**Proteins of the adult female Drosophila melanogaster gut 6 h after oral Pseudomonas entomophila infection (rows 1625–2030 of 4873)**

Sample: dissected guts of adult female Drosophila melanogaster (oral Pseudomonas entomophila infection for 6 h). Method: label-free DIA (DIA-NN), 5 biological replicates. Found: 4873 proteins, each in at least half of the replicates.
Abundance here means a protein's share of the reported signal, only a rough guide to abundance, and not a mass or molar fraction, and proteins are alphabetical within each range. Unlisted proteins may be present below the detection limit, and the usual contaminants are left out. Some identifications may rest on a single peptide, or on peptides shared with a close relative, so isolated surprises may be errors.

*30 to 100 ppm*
• Acn Acinus, isoform A
• Acsf2 Medium-chain acyl-CoA ligase ACSF2, mitochondrial
• AdSL Adenylosuccinate lyase
• Alg2 Alpha-1,3/1,6-mannosyltransferase ALG2
• alien COP9 signalosome complex subunit 2
• Alp2 Alkaline phosphatase
• alpha-Est3 Alpha-Esterase-3, isoform A
• AMPKalpha AMP-activated protein kinase alpha subunit, isoform A
• anon-35F/36A NIF3-like protein 1
• anon-WO0107627.3 RE46159p
• anon-WO0242455.53 Uncharacterized protein, isoform D
• AnxB10 Annexin B10
• Aos1 Activator of SUMO 1
• AP-2mu Adaptor protein complex 2, mu subunit, isoform A
• apeB Probable M18 family aminopeptidase 2 from Pseudomonas entomophila
• Ar5 LD24679p
• Arf6 ADP-ribosylation factor 6
• ArfGAP3 ADP-ribosylation factor GTPase activating protein 3, isoform H
• argC N-acetyl-gamma-glutamyl-phosphate reductase from Pseudomonas entomophila
• Ars2 Serrate RNA effector molecule homolog
• Art1 Arginine methyltransferase 1
• AspRS-m Aspartyl-tRNA synthetase, mitochondrial, isoform D
• Atox1 Antioxidant 1 copper chaperone, isoform B
• BcDNA.GH02439 BcDNA.GH02439
• BcDNA:LD22339 5'-deoxynucleotidase HDDC2
• BcDNA:RE30346 Uncharacterized protein, isoform C
• BcDNA:RE33866 ATP synthase F1 subunit epsilon
• BcDNA:RE41194 GEO07745p1
• BEST:GH22856 Glycogen debranching enzyme
• beta-PheRS Phenylalanine--tRNA ligase beta subunit
• BG:DS01759.2 Uncharacterized protein, isoform A
• Bhmt Betaine-homocysteine S-methyltransferase
• c11.1 C11.1, isoform A
• Caf1-180 Chromatin assembly factor 1, p180 subunit
• CAH3 Carbonic anhydrase 3, isoform A
• CalpA/CalpB Calpain-A
• cass Apoptosis inhibitor 5 homolog
• caz RNA-binding protein cabeza
• Cbp53E Calbindin-32
• Cbp80 Nuclear cap-binding protein subunit 1
• Ccdc56 Cytochrome c oxidase assembly factor 3, mitochondrial
• Ccs Superoxide dismutase
• Cftr CF transmembrane conductance regulator, isoform A
• CG10417 Probable protein phosphatase CG10417
• CG10616 Protein odr-4 homolog
• CG11017 Uncharacterized protein, isoform F
• CG14729 RNA helicase aquarius
• CG15014 THUMP domain-containing protein 1 homolog
• CG18473 Phosphotriesterase-related protein
• CG1961 apyrase
• CG30291 CDK5RAP3 protein homolog
• CG3107 Presequence protease, mitochondrial
• CG31879 LD45607p
• CG33091 Uncharacterized protein, isoform A
• CG5382 Zinc finger protein-like 1 homolog
• CG7489 TIL domain-containing protein
• CG7601 Dehydrogenase/reductase SDR family protein 7-like
• CG7872 DnaJ homolog subfamily C member 25 homolog
• CG8230 Dymeclin
• CG8306 Putative fatty acyl-CoA reductase CG8306
• cib Ciboulot, isoform A
• cindr CIN85 and CD2AP related, isoform J
• Clbn Ribosome quality control complex subunit NEMF homolog
• CNT2 Sodium/nucleoside cotransporter
• Cp190 Centrosome-associated zinc finger protein Cp190
• Crk Adapter molecule Crk
• CROT Carnitine O-octanoyltransferase, isoform A
• CSN6 COP9 signalosome complex subunit 6
• CT19169 GH09241p
• CT24026 Alpha-galactosidase
• CtsL1 Cathepsin L1
• Cul2 Cullin 2, isoform A
• Cul4 Cullin 4, isoform A
• Cyp309a1 Probable cytochrome P450 309a1
• Cyp4e2 Cytochrome P450 4e2
• cyri GH09096p
• Daao1 RE49860p
• Damm Daydream
• Dap160 Dynamin associated protein 160, isoform D
• Dbp80 DEAD-box helicase Dbp80
• Dcr-2 Endoribonuclease Dcr-2
• DCTN1-p150 Dynactin subunit 1
• DCTN4-p62 Dynactin 4, p62 subunit
• DCTN5-p25 Dynactin 5, p25 subunit
• Dera Deoxyribose-phosphate aldolase
• Dhod Dihydroorotate dehydrogenase (quinone), mitochondrial
• DhpD Guanine deaminase
• Dhpr Dihydropteridine reductase
• didum Dilute class unconventional myosin, isoform C
• dlg1 Disks large 1 tumor suppressor protein
• Dmel\CG10086 RE33762p
• Dmel\CG10413 Solute carrier family 12 member 9
• Dmel\CG10513 GH13495p
• Dmel\CG11594 FGGY carbohydrate kinase domain-containing protein
• Dmel\CG11655 RH04535p
• Dmel\CG11811 Guanylate kinase
• Dmel\CG11835 Transcription factor BTF3
• Dmel\CG11975 LD32381p
• Dmel\CG1208 Uncharacterized protein, isoform C
• Dmel\CG12560 IP09231p
• Dmel\CG12693 Uncharacterized protein
• Dmel\CG12766 Aldo_ket_red domain-containing protein
• Dmel\CG13323 IP04046p
• Dmel\CG13369 Ribokinase
• Dmel\CG1407 Palmitoyltransferase
• Dmel\CG1416 LD43819p
• Dmel\CG14205 NRF domain-containing protein
• Dmel\CG15739 RE04130p
• Dmel\CG15814 FI05221p
• Dmel\CG1648 Uncharacterized protein, isoform B
• Dmel\CG16772 FI17342p1
• Dmel\CG17154 IP04456p
• Dmel\CG17271 Uncharacterized protein, isoform A
• Dmel\CG17855 IP09645p
• Dmel\CG18765 IP10846p
• Dmel\CG2187 Uncharacterized protein D3-100EF
• Dmel\CG2246 GH23275p
• Dmel\CG30269 Uncharacterized protein, isoform A
• Dmel\CG30339 RE54230p
• Dmel\CG30495 NADP-retinol dehydrogenase
• Dmel\CG3091 RH61816p
• Dmel\CG31373 Peptide deformylase
• Dmel\CG31937 IP05441p
• Dmel\CG3226 Calcyclin-binding protein
• Dmel\CG33966 CRAL-TRIO domain-containing protein
• Dmel\CG3663 Isochorismatase domain-containing protein 1
• Dmel\CG3702 LP05054p
• Dmel\CG3803 RE54691p
• Dmel\CG4287 GH08991p
• Dmel\CG4390 S-formylglutathione hydrolase
• Dmel\CG44014 Uncharacterized protein
• Dmel\CG4563 RE01528p
• Dmel\CG4586 Acyl-coenzyme A oxidase
• Dmel\CG4829 Uncharacterized protein, isoform B
• Dmel\CG5126 LD42035p
• Dmel\CG5346 FI07970p
• Dmel\CG5447 Ras modification protein ERF4
• Dmel\CG5793 oxaloacetate tautomerase
• Dmel\CG5921 Uncharacterized protein, isoform D
• Dmel\CG6012 MIP25013p
• Dmel\CG6067 Peptidase S1 domain-containing protein
• Dmel\CG6569 RE30121p
• Dmel\CG6707 Phosphatidylinositol-4,5-bisphosphate 4-phosphatase
• Dmel\CG6983 Adipose-secreted signaling protein
• Dmel\CG7737 Uncharacterized protein, isoform B
• Dmel\CG7789 3'(2'),5'-bisphosphate nucleotidase 1
• Dmel\CG7900 Amidase domain-containing protein
• Dmel\CG8034 Uncharacterized protein, isoform A
• Dmel\CG8066 GEO08281p1
• Dmel\CG8149 LD31448p
• Dmel\CG8665 10-formyltetrahydrofolate dehydrogenase
• Dmel\CG8993 GEO01508p1
• Dmel\CG9399 Mitochondrial pyruvate carrier
• Dmel\CG9663 GH24286p
• Dmel\CG9775 RE74585p
• Dmel\CG9784 Uncharacterized protein, isoform C
• Dme_CG7627 Multidrug resistance protein 5, isoform E
• DmTOM1 GH05942p
• Dys Dystrophin, isoforms A/C/F/G/H
• Ect3 Beta-galactosidase
• Edem1 alpha-1,2-Mannosidase
• EG:63B12.11 GEO02601p1
• eIF1 Eukaryotic translation initiation factor eIF1
• eIF2Balpha eIF-2B GDP-GTP exchange factor subunit alpha
• eIF3f1 Eukaryotic translation initiation factor 3 subunit F-1
• eIF3k Eukaryotic translation initiation factor 3 subunit K
• EloC Elongin-C
• Elp2 Elongator complex protein 2
• Elp5 Elongator complex protein 5
• EMC3 ER membrane protein complex subunit 3
• EndoA Endophilin-A
• eRF1 Eukaryotic peptide chain release factor subunit 1
• Est-6 Esterase-6
• Esyt2 Extended synaptotagmin-like protein 2, isoform C
• fabZ 3-hydroxyacyl-[acyl-carrier-protein] dehydratase FabZ from Pseudomonas entomophila
• fbl Fumble
• Fis1 Mitochondrial fission 1 protein
• Fmo-2 Flavin-containing monooxygenase
• Fmr1 Fragile X messenger ribonucleoprotein 1 homolog
• Fnta Farnesyl transferase alpha, isoform A
• Fuca Putative alpha-L-fucosidase
• galectin Galectin
• Galphas G protein alpha s subunit
• Galt Probable galactose-1-phosphate uridylyltransferase
• Gart Trifunctional purine biosynthetic protein adenosine-3
• gas carboxylesterase
• gatA Glutamyl-tRNA(Gln) amidotransferase subunit A from Pseudomonas entomophila
• GATAe GATAe, isoform A
• GckIII non-specific serine/threonine protein kinase
• Gga Golgi-localized, gamma-adaptin ear containing, ARF binding protein
• Gint3 GDI interacting protein 3, isoform B
• gish Gilgamesh, isoform L
• Gnpda Glucosamine-6-phosphate deaminase
• Graf Rho GTPase-activating protein Graf
• groES Co-chaperonin GroES from Pseudomonas entomophila
• GstT3 Glutathione S transferase T3, isoform B
• HDAC1 Histone deacetylase HDAC1
• Hibadh 3-hydroxyisobutyrate dehydrogenase, mitochondrial
• HIPP1 FI23914p1
• hisZ ATP phosphoribosyltransferase regulatory subunit from Pseudomonas entomophila
• HLH4C Helix loop helix protein 4C, isoform B
• HmgZ High mobility group protein Z
• Hmt-1 ATP-binding cassette sub-family B member 6
• hoip NHP2-like protein 1 homolog
• HP1b FI06908p
• Hrb87F Heterogeneous nuclear ribonucleoprotein 87F
• Hrs Hepatocyte growth factor-regulated tyrosine kinase substrate
• hslU ATP-dependent protease ATPase subunit HslU from Pseudomonas entomophila
• HUWE1 HECT-type E3 ubiquitin transferase
• if Integrin alpha-PS2
• Ifrd1 Interferon-related developmental regulator 1
• Ilk Integrin linked kinase, isoform A
• jagn Protein jagunal
• Jheh2 Epoxide hydrolase
• Jon65Ai Jonah 65Aii
• Kank Kank, isoform D
• l(1)G0289 LD40707p
• l(2)gd1 Coiled-coil and C2 domain-containing protein 1-like
• l(2)k14505 Lethal (2) k14505, isoform A
• lark RNA-binding protein lark
• Lfg AT21555p
• lic Licorne
• ligA DNA ligase from Pseudomonas entomophila
• Lis-1 Lissencephaly-1 homolog
• lqf FI19443p1
• Lrpprc2 EG:BACN32G11.3 protein
• Lsd-2 Lipid storage droplets surface-binding protein 2
• Manf Mesencephalic astrocyte-derived neurotrophic factor homolog
• MAPk-Ak2 MAP kinase-activated protein kinase 2
• Marf Transmembrane GTPase Marf
• Mccc2 Probable methylcrotonoyl-CoA carboxylase beta chain, mitochondrial
• me31B ATP-dependent RNA helicase me31b
• mEFG1 Elongation factor G, mitochondrial
• mEFTs Elongation factor Ts, mitochondrial
• Mgtor Nucleoprotein TPR
• mIF2 FI21480p1
• Mkk4 MAP kinase kinase 4, isoform A
• Mmp1 Matrix metalloproteinase 1, isoform C
• Mms19 MMS19 nucleotide excision repair protein
• mor Brahma associated protein 155 kDa
• Mpc1 Mitochondrial pyruvate carrier 1
• Mpi Mannose-6-phosphate isomerase
• mRpL10 Large ribosomal subunit protein uL10m
• mRpL16 39S ribosomal protein L16, mitochondrial
• mRpL19 Large ribosomal subunit protein bL19m
• mRpL23 Large ribosomal subunit protein uL23m
• mRpL24 Large ribosomal subunit protein uL24m
• mRpL3 Mitochondrial ribosomal protein L3
• mRpL30 39S ribosomal protein L30, mitochondrial
• mRpL4 Large ribosomal subunit protein uL4m
• mRpL44 Mitochondrial ribosomal protein L44
• mRpL53 Mitochondrial ribosomal protein L53
• mRpS10 Small ribosomal subunit protein uS10m
• mRpS14 28S ribosomal protein S14, mitochondrial
• mRpS2 Mitochondrial ribosomal protein S2
• mRpS26 Small ribosomal subunit protein mS26
• mRpS31 28S ribosomal protein S31, mitochondrial
• mRpS9 Mitochondrial ribosomal protein S9
• mscL Large-conductance mechanosensitive channel from Pseudomonas entomophila
• msn Misshapen, isoform A
• mtd Mustard, isoform V
• mTor Serine/threonine-protein kinase mTor
• murA UDP-N-acetylglucosamine 1-carboxyvinyltransferase from Pseudomonas entomophila
• Naglu Alpha-N-acetylglucosaminidase
• Nasp Nuclear autoantigenic sperm protein homolog
• NAT1 NAT1, isoform D
• Naxd ATP-dependent (S)-NAD(P)H-hydrate dehydratase
• nclb Periodic tryptophan protein 1 homolog
• ND-B18 NADH dehydrogenase [ubiquinone] 1 beta subcomplex subunit 7
• Ndf Cytokine-like nuclear factor N-PAC
• Nepl21 Neprilysin-like 21
• Nfs1 Cysteine desulfurase, mitochondrial
• NimB2 HL01444p
• nmd GH08677p
• NO66 Bifunctional lysine-specific demethylase and histidyl-hydroxylase NO66
• nocte LP18708p
• Non1 Nucleolar GTP-binding protein 1
• Non3 Ribosome production factor 2 homolog
• Nop10 H/ACA ribonucleoprotein complex subunit 3
• Nplp2 Neuropeptide-like 2
• Nrg Neuroglian
• nrv3 Nervana 3, isoform E
• NUCB1 Nucleobindin 1
• Nulp1 BcDNA.GH11023
• Nup160 Nuclear pore complex protein Nup160 homolog
• Nup205 Nuclear pore complex protein Nup205
• Nup214 Nuclear pore complex protein Nup214
• ORE-8 GH20226p
• p24-1 P24-related-1, isoform A
• P5CDh1 Multifunctional fusion protein
• Papss PAPS synthetase, isoform D
• par-1 Non-specific serine/threonine protein kinase
• parvin GH23568p
• Pbgs Delta-aminolevulinic acid dehydratase
• pdxJ Pyridoxine 5'-phosphate synthase from Pseudomonas entomophila
• peng Protein penguin
• Pex3 Peroxisomal assembly protein PEX3
• PF1 PHD finger protein 12
• Pgam5 Serine/threonine-protein phosphatase Pgam5, mitochondrial
• Pgant6/Pgant4 N-acetylgalactosaminyltransferase 6
• Pi3K68D LD28067p
• Pi4KIIalpha Phosphatidylinositol 4-kinase type 2
• PIG-S Phosphatidylinositol glycan anchor biosynthesis class S
• Pka-R1 cAMP-dependent protein kinase type I regulatory subunit
• Pkn Serine/threonine-protein kinase N
• Plap Phospholipase A2 activator protein, isoform A
• Pmi Transmembrane protein 11 homolog, mitochondrial
• pod1 Coronin
• Pp2B-14D/CanA-14F Serine/threonine-protein phosphatase 2B catalytic subunit 2
• Ppcs Phosphopantothenoylcysteine synthetase, isoform C
• PPO1 tyrosinase
• PRL-1 PRL-1 phosphatase
• psd Phosphatidylserine decarboxylase proenzyme from Pseudomonas entomophila
• PSEEN0423 UPF0229 protein PSEEN0423 from Pseudomonas entomophila
• PSMG1 Proteasome assembly chaperone 1
• Pss Phosphatidylserine synthase
• Pur-alpha Purine-rich binding protein-alpha, isoform B
• purC Phosphoribosylaminoimidazole-succinocarboxamide synthase from Pseudomonas entomophila
• Pvr PDGF-and VEGF-receptor related, isoform J
• pyrG CTP synthase from Pseudomonas entomophila
• pzg LD15904p
• qm Quemao, isoform A
• r-l Uridine 5'-monophosphate synthase
• Rab32 Rab32, isoform B
• RabGGTa Geranylgeranyl transferase type-2 subunit alpha
• RagA-B GH04846p
• Rap2l Small monomeric GTPase
• Rbcn-3A Rabconnectin-3A
• Rbcn-3B Rabconnectin-3B, isoform A
• Rcc1 Regulator of chromosome condensation
• ref(2)P Protein ref(2)P
• RH61753p MICOS complex subunit MIC10
• RhoGAP1A Rho GTPase activating protein at 1A, isoform E
• RhoGAP92B Rho GTPase-activating protein 92B
• rngo AT13091p
• RPA1 Replication protein A 70 kDa DNA-binding subunit
• RPA2 CG9273 protein
• RpL24-like Probable ribosome biogenesis protein RLP24
• rplI Large ribosomal subunit protein bL9 from Pseudomonas entomophila
• rpmF Large ribosomal subunit protein bL32 from Pseudomonas entomophila
• rpmH Large ribosomal subunit protein bL34 from Pseudomonas entomophila
• Rrp5 rRNA biogenesis protein RRP5
• rump FI21236p1
• Sat SD26038p
• sau Golgi phosphoprotein 3 homolog sauron
• sdk Protein sidekick
• SEC61G1/Sec61gamma Protein transport protein Sec61 gamma-1 subunit
• secA Protein translocase subunit SecA from Pseudomonas entomophila
• secB Protein-export protein SecB from Pseudomonas entomophila
• Seipin Seipin
• sel Protein seele
• sgl UDP-glucose 6-dehydrogenase
• Sgt1 CG9617 protein
• shop Sulfite oxidase, mitochondrial
• sktl Phosphatidylinositol 4-phosphate 5-kinase type-1 sktl
• SmD1 Probable small nuclear ribonucleoprotein Sm D1
• snf U1 small nuclear ribonucleoprotein A
• SNF4Agamma LD22662p
• sni LD36273p
• Snx3 Sorting nexin-3
• Sod3 Extracellular superoxide dismutase [Cu-Zn]
• Srp19 Signal recognition particle 19 kDa protein
• SRPK SR protein kinase, isoform E
• Ssk Protein snakeskin
• Ssrp FACT complex subunit Ssrp1
• St3 Sulfotransferase 3, isoform C
• Stat92E Signal transducer and transcription activator
• Strn-Mlck Stretchin-Mlck, isoform U
• sw Cytoplasmic dynein 1 intermediate chain
• Synj Phosphoinositide 5-phosphatase
• Tango1 Transport and Golgi organization protein 1
• Tango2 Transport and Golgi organization protein 2
• tartan/capricious-like RE09008p
• tau Microtubule-associated protein
• Tdc1 FI02861p
• Tg protein-glutamine gamma-glutamyltransferase
• Tig Tiggrin
• Tim17b Translocase of the inner mitochondrial membrane 17b, isoform A
• TM9SF2 Transmembrane 9 superfamily member
• TM9SF3 Transmembrane 9 superfamily member
• TM9SF4 Transmembrane 9 superfamily member
• Tmem126 Transmembrane protein 126
• Tom70 FI03495p
• Top1 DNA topoisomerase 1
• tsaD tRNA N6-adenosine threonylcarbamoyltransferase from Pseudomonas entomophila
• Tsp42Ee Tetraspanin
• twf Twinfilin
• Uba5 Ubiquitin-like modifier-activating enzyme 5
• Ugt305A1 UDP-glycosyltransferase family 305 member A1, isoform A
• Ugt35A1 LD21102p
• unc-45 FI21225p1
• UQCR-11 Cytochrome b-c1 complex subunit 6
• uzip Protein unzipped
• Vha100-4 V-type proton ATPase subunit a
• vimar GTPase-GDP dissociation stimulator vimar
• Vps26 Vacuolar protein sorting-associated protein 26
• Vps60 Charged multivesicular body protein 5
• WASp RE12101p
• Wdfy2 LD41958p
• wol Dolichyl-phosphate beta-glucosyltransferase
• yata N-terminal kinase-like protein
• Ykt6 LD34211p
• Yqy SD10554p
• zetaCOP Coatomer subunit zeta
• zipA Cell division protein ZipA from Pseudomonas entomophila
• Zn72D Zinc-finger protein at 72D, isoform B